Title: GPNMB, Transmembrane glycoprotein NMB, Homo sapiens (entries 1 to 226 of 453)

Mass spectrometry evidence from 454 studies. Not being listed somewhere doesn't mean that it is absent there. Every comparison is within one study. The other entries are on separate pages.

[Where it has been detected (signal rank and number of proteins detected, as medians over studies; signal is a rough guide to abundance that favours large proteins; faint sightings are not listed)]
• iPSC-derived neural stem cells (Homo sapiens with Zika virus); rank 3 of 1500 (1 study)
• iPSC-derived neural stem cells; rank 4 of 1500 (1 study)
• iPSC-derived neural stem cells (Homo sapiens with Dengue virus); rank 4 of 1500 (1 study)
• retinal pigment epithelium; rank 28 of 7100 (1 study)
• melanoma; rank 45 of 7300 (3 studies, 25 to 1100)
• carotid atherosclerotic plaque; rank 52 of 4400 (1 study)
• skin mast cells; rank 45 of 2900 (1 study)
• adipose tissue mast cells; rank 49 of 3000 (1 study)
• circulating osteoprogenitor cells; rank 57 of 2900 (1 study)
• iPSC-derived macrophages; rank 76 of 4500 (4 studies, 17 to 120)
• macrophages; rank 82 of 3600 (2 studies, 36 to 130)
• skin tumor; rank 110 of 6500 (1 study)
• iris; rank 94 of 2800 (1 study)
• lens capsule; rank 56 of 680 (2 studies, 43 to 68)
• SK-MEL-2 cells; rank 180 of 6600 (1 study)
• monocyte-derived macrophages; rank 170 of 5700 (7 studies, 3 to 1000)
• liver metastasis; rank 190 of 7000 (1 study)
• cultured adipocytes; rank 200 of 6000 (1 study)
• limbal epithelial stem cells; rank 160 of 4100 (1 study)
• dermal interstitial fluid; rank 93 of 1300 (1 study)
• epidermis; rank 130 of 2400 (2 studies, 120 to 140)
• iPSC-derived retinal pigment epithelium; rank 230 of 7600 (1 study)
• 3D bone model; rank 160 of 3300 (1 study)
• lung adenocarcinoma; rank 210 of 4800 (2 studies, 67 to 350)
• interventricular septum; rank 260 of 5400 (1 study)
• stratum corneum; rank 210 of 3500 (1 study)
• cardiac microtissue; rank 210 of 3300 (1 study)
• anterior lens capsule; rank 270 of 5500 (1 study)
• dermal fibroblasts; rank 270 of 5300 (8 studies, middle half 190 to 470)
• microglia; rank 320 of 7200 (1 study)
• chorionic villi; rank 150 of 1500 (1 study)
• carotid artery; rank 190 of 2200 (1 study)
• OMM2.5 cells; rank 260 of 3400 (1 study)
• tumor-associated macrophages; rank 320 of 4700 (2 studies, 160 to 480)
• HGEK-16 gingival keratinocytes (Homo sapiens with Aggregatibacter actinomycetemcomitans); rank 270 of 3300 (1 study)
• synovial fibroblasts; rank 310 of 4100 (2 studies, 160 to 450)
• temporal artery; rank 310 of 4200 (1 study)
• articular chondrocytes; rank 130 of 730 (1 study)
• olfactory mucosa; rank 280 of 3300 (1 study)
• testicular peritubular cells; rank 260 of 2600 (2 studies, 78 to 450)
• MelJuSo cells; rank 420 of 6700 (1 study)
• gastric tumor stroma; rank 210 of 1500 (1 study)
• skeletal muscle myotubes; rank 330 of 3600 (1 study)
• hair shaft; rank 120 of 440 (2 studies, 110 to 120)
• vertebra; rank 440 of 5700 (1 study)
• epidermal keratinocytes; rank 330 of 2900 (3 studies, 210 to 930)
• melanoma tumor; rank 310 of 2700 (1 study)
• placenta; rank 270 of 2000 (2 studies, 240 to 300)
• sonicate fluid; rank 260 of 1900 (2 studies, 210 to 320)
• skin-derived mast cells; rank 390 of 4100 (1 study)
• HGEK-16 gingival keratinocytes (Homo sapiens with Aggregatibacter aphrophilus); rank 350 of 3300 (1 study)
• Tig120 fibroblasts; rank 360 of 3500 (1 study)
• UPMD2 cells; rank 370 of 3200 (1 study)
• myocardium; rank 350 of 2800 (1 study)
• HGEK-16 gingival keratinocytes (Homo sapiens with Aggregatibacter aphrophilus with Aggregatibacter actinomycetemcomitans); rank 390 of 3300 (1 study)
• organotypic epidermis; rank 560 of 6700 (1 study)
• skin; rank 340 of 2400 (12 studies, middle half 180 to 430)
• occipital artery; rank 450 of 4200 (1 study)
• head and neck squamous cell carcinoma tumor; rank 680 of 9200 (1 study)
• choroid plexus organoids; rank 560 of 6300 (1 study)
• hepatic stellate cells; rank 580 of 6400 (1 study)
• dermis; rank 370 of 2500 (2 studies, 360 to 370)
• foreskin fibroblasts; rank 420 of 3000 (3 studies, 290 to 1800)
• SK-MEL-28 cells; rank 650 of 7000 (2 studies, 290 to 1000)
• LN-229 cells; rank 260 of 1100 (1 study)
• bone marrow mesenchymal progenitor cells; rank 470 of 3500 (1 study)
• bone marrow stromal cells; rank 430 of 2800 (2 studies, 340 to 530)
• jejunum; rank 100 of 160 (1 study)
• brown adipocytes; rank 460 of 3100 (1 study)
• HGEK-16 gingival keratinocytes; rank 460 of 3100 (1 study)
• WM239A cells; rank 700 of 7200 (1 study)
• bile duct; rank 590 of 4600 (1 study)
• heart; rank 580 of 4200 (3 studies, 300 to 1100)
• iPSC-derived astrocytes; rank 740 of 6900 (2 studies, 500 to 980)
• valve interstitial cells; rank 830 of 7600 (1 study)
• osteoblasts; rank 800 of 7100 (1 study)
• oral squamous cell carcinoma; rank 670 of 4600 (1 study)
• MEL202 R625G-DEG cells; rank 900 of 7900 (1 study)
• gastric tumor tissue; rank 390 of 1500 (1 study)
• 92-1 cells; rank 550 of 2900 (1 study)
• mural thrombus; rank 430 of 1700 (1 study)
• esophagus; rank 660 of 3800 (2 studies, 230 to 1100)
• urinary bladder; rank 590 of 3100 (2 studies, 120 to 1100)
• olfactory neuroepithelial cells; rank 600 of 2900 (1 study)
• OMM2.3 cells; rank 650 of 3300 (1 study)
• heart left ventricle; rank 750 of 4300 (4 studies, 380 to 2300)
• Burkitt lymphoma tumor; rank 800 of 4900 (1 study)
• vertebra bone marrow; rank 860 of 5400 (1 study)
• thoracic aorta; rank 970 of 6800 (1 study)
• white matter; rank 710 of 3600 (1 study)
• pancreatic tumor; rank 1100 of 8200 (2 studies, 820 to 1300)
• left ventricle myocardium; rank 620 of 2700 (3 studies, 330 to 1400)
• K029A cells; rank 980 of 6600 (1 study)
• breast; rank 530 of 1900 (5 studies, 240 to 1500)
• bone marrow mesenchymal stromal cells; rank 850 of 4800 (2 studies, 440 to 1300)
• outer foreskin; rank 300 of 600 (1 study)
• iPSC-derived microglia; rank 870 of 4800 (4 studies, 1 to 2300)
• synovial membrane; rank 1100 of 7000 (1 study)
• HCA2 fibroblasts; rank 580 of 2000 (1 study)
• bronchoalveolar lavage fluid; rank 580 of 1900 (4 studies, 240 to 790)
• oral squamous cell carcinoma tissue; rank 550 of 1700 (1 study)
• vertebral bone marrow; rank 380 of 760 (1 study)
• glioblastoma cells; rank 820 of 3600 (5 studies, 130 to 2500)
• HaCaT cells; rank 750 of 2900 (4 studies, 110 to 2600)
• pelvis; rank 1000 of 5400 (1 study)
• brainstem; rank 900 of 4000 (1 study)
• myotubes; rank 990 of 4800 (1 study)
• lung; rank 800 of 3100 (9 studies, middle half 310 to 1400)
• blood plasma; rank 430 of 840 (3 studies, 380 to 440)
• ovary; rank 900 of 3600 (2 studies, 500 to 1300)
• HFF-1 cells (Homo sapiens with Human betaherpesvirus 5); rank 1100 of 5100 (1 study)
• abdominal aorta; rank 370 of 600 (1 study)
• right atrial appendage; rank 960 of 3900 (1 study)
• cardiac fibroblasts; rank 960 of 3900 (1 study)
• skin fibroblasts; rank 1000 of 4400 (5 studies, 110 to 2200)
• cerebrospinal fluid; rank 500 of 1100 (7 studies, 350 to 740)
• urine; rank 690 of 2000 (7 studies, 320 to 1400)
• aqueous humor; rank 420 of 740 (6 studies, 270 to 740)
• 2102Ep cells; rank 910 of 3200 (1 study)
• U937 cells; rank 1100 of 4600 (4 studies, 300 to 1900)
• THP-1 macrophages; rank 1100 of 4000 (10 studies, middle half 450 to 1400)
• MDA-MB-435 cells; rank 760 of 2000 (1 study)
• HFF-1 cells; rank 1200 of 4700 (4 studies, 140 to 1800)
• THP-1 macrophages (Homo sapiens with Vaccinia virus); rank 1500 of 7200 (1 study)
• WI-38 cells; rank 900 of 2500 (1 study)
• liver sinusoidal endothelial cells; rank 1500 of 6800 (1 study)
• pelvis bone marrow; rank 1300 of 5500 (1 study)
• gastric tumor tissue immune cells; rank 750 of 1600 (1 study)
• breast tumor; rank 960 of 2600 (4 studies, 470 to 2200)
• UPMM3 cells; rank 1100 of 3200 (1 study)
• left ventricle; rank 1400 of 5000 (5 studies, 610 to 4100)
• A431 cells; rank 1300 of 4400 (1 study)
• alveoli; rank 740 of 1400 (1 study)
• infrarenal aorta; rank 960 of 2300 (1 study)
• sural nerve; rank 620 of 920 (1 study)
• monocytes (Homo sapiens with Zika virus); rank 1100 of 2800 (1 study)
• sputum; rank 940 of 2000 (1 study)
• monocyte-derived mature dendritic cells (Homo sapiens with Human alphaherpesvirus 2); rank 1300 of 3900 (1 study)
• cerebral organoids; rank 1800 of 6900 (2 studies, 630 to 2900)
• thyroid gland; rank 1400 of 4100 (2 studies, 1100 to 1600)
• colon; rank 1400 of 4400 (5 studies, 850 to 2900)
• UPMM2 cells; rank 1200 of 3000 (1 study)
• monocyte-derived mature dendritic cells (Homo sapiens with Human alphaherpesvirus 1); rank 1300 of 3900 (1 study)
• mature monocyte-derived dendritic cells; rank 1300 of 3800 (1 study)
• monocyte-derived mature dendritic cells; rank 1300 of 3900 (1 study)
• high-grade glioma; rank 1400 of 4600 (1 study)
• hepatocyte spheroids; rank 1200 of 3200 (1 study)
• HFF cells infected with parasites (Toxoplasma gondii with Homo sapiens); rank 1400 of 4000 (1 study)
• ARPE-19 cells; rank 2000 of 8300 (1 study)
• epithelium overlying fibroblastic foci; rank 1100 of 2500 (1 study)
• epidermis of skin equivalent; rank 1300 of 3700 (1 study)
• sperm; rank 1800 of 6300 (2 studies, 800 to 2700)
• subcutaneous adipose tissue; rank 1600 of 4800 (2 studies, 730 to 2400)
• right ventricle myocardium; rank 1200 of 2600 (1 study)
• craniopharyngioma; rank 1400 of 3600 (1 study)
• skull; rank 1500 of 4200 (2 studies, 700 to 2200)
• colorectal tumor; rank 1800 of 6100 (3 studies, 820 to 1800)
• kidney; rank 1200 of 3000 (3 studies, 1200 to 1600)
• skin organoid epidermis; rank 1900 of 7100 (1 study)
• trophectoderm-like cells; rank 2100 of 8600 (1 study)
• mature monocyte-derived dendritic cells (Homo sapiens with human herpesvirus 1); rank 1400 of 3800 (1 study)
• ovarian tumor; rank 2000 of 7300 (3 studies, 830 to 2000)
• aortic valve; rank 1400 of 3800 (1 study)
• olfactory bulb; rank 1400 of 3300 (1 study)
• mature monocyte-derived dendritic cells (Homo sapiens with human herpesvirus 2); rank 1500 of 3800 (1 study)
• U1 cells (Homo sapiens with Human immunodeficiency virus 1); rank 1900 of 6400 (1 study)
• femoral artery; rank 1500 of 3600 (1 study)
• metastatic pancreatic ductal adenocarcinoma tumor; rank 2000 of 7000 (1 study)
• lung tumor; rank 1700 of 4700 (5 studies, 740 to 2400)
• mesenchymal stem cells; rank 1700 of 4500 (2 studies, 390 to 3000)
• U251 cells; rank 1700 of 4500 (2 studies, 590 to 2800)
• fibroblasts; rank 2100 of 6800 (5 studies, 840 to 3700)
• ovarian carcinoma; rank 1700 of 4400 (1 study)
• THP-1 cells; rank 1700 of 4200 (6 studies, 480 to 4100)
• BT-549 cells; rank 2200 of 7000 (1 study)
• colon organoids; rank 2300 of 7400 (1 study)
• small airway; rank 1300 of 2600 (1 study)
• surgical drain fluid; rank 1100 of 1700 (1 study)
• colon mucosa; rank 1600 of 3700 (4 studies, 1400 to 2100)
• bone marrow mesenchymal stem cells; rank 1100 of 1700 (1 study)
• MDA-MB-468 cells; rank 1900 of 5000 (2 studies, 1100 to 2700)
• HFF-1 cells (Homo sapiens with Monkeypox virus); rank 1500 of 3000 (1 study)
• liver; rank 1900 of 4800 (17 studies, middle half 1600 to 2500)
• exocrine pancreas parenchyma; rank 2100 of 5900 (1 study)
• fibroblastic foci; rank 1400 of 2700 (1 study)
• right atrium; rank 2000 of 5300 (1 study)
• pleura; rank 2100 of 5500 (1 study)
• SaOS-2 cells; rank 2000 of 5400 (2 studies, 320 to 3800)
• H4 cells; rank 2000 of 5100 (1 study)
• umbilical vein endothelial cells; rank 1500 of 2900 (1 study)
• SCC13 cells; rank 1900 of 4400 (1 study)
• 451Lu cells; rank 1800 of 4000 (1 study)
• left atrium; rank 2100 of 5300 (1 study)
• RPE1 cells; rank 1800 of 3800 (4 studies, 1100 to 2400)
• bone marrow stromal stem cells; rank 1800 of 3700 (1 study)
• skull bone marrow; rank 1900 of 4300 (1 study)
• pancreatic stroma; rank 1300 of 2000 (1 study)
• lymph node; rank 1300 of 2000 (1 study)
• SK-MEL-239 cells; rank 2000 of 4700 (1 study)
• keratinocytes; rank 2000 of 4300 (3 studies, 940 to 2700)
• colon submucosa/wall; rank 1700 of 3000 (1 study)
• U2OS cells; rank 2300 of 5800 (4 studies, 1500 to 4700)
• air-liquid interface bronchial epithelial cultures (Homo sapiens with Rhinovirus C); rank 1300 of 1900 (1 study)
• THP-1 cells (Homo sapiens with Mycobacterium marinum); rank 1700 of 3100 (1 study)
• HFFF-TERT fibroblasts (Homo sapiens with Vaccinia virus); rank 2600 of 6900 (2 studies, 860 to 4200)
• HFFF-TERT fibroblasts; rank 2600 of 6900 (2 studies, 750 to 4400)
• temporal cortex; rank 2100 of 4800 (2 studies, 1700 to 2600)
• A375 cells; rank 2600 of 6100 (5 studies, 1400 to 4200)
• adrenal medulla; rank 1600 of 2400 (1 study)
• primary hepatocytes; rank 2500 of 5400 (2 studies, 2400 to 2500)
• SCC-25 cells; rank 1900 of 3300 (1 study)
• fibroblasts (Homo sapiens with Murine respirovirus); rank 2900 of 7300 (1 study)
• tumor; rank 2700 of 6200 (1 study)
• fibroblasts (Homo sapiens with human cytomegalovirus); rank 2900 of 6600 (1 study)
• proximal tubular epithelial cells; rank 2800 of 6400 (1 study)
• pericytes (Homo sapiens with Severe acute respiratory syndrome coronavirus 2); rank 2900 of 6500 (1 study)
• middle temporal gyrus; rank 2100 of 3200 (1 study)
• exocrine pancreas; rank 3000 of 6700 (1 study)
• BT-474 cells; rank 3300 of 8000 (2 studies)
• colon goblet cells; rank 3000 of 6800 (1 study)
• Hs 578T cells; rank 2800 of 5800 (1 study)
• jejunal mucosa; rank 3000 of 6400 (1 study)
• transplanted colon organoids; rank 3100 of 6700 (1 study)
• diffuse intrinsic pontine glioma cells; rank 2400 of 3800 (1 study)
• pericytes; rank 3100 of 6500 (1 study)
• 1321N1 cells; rank 4100 of 11000 (1 study)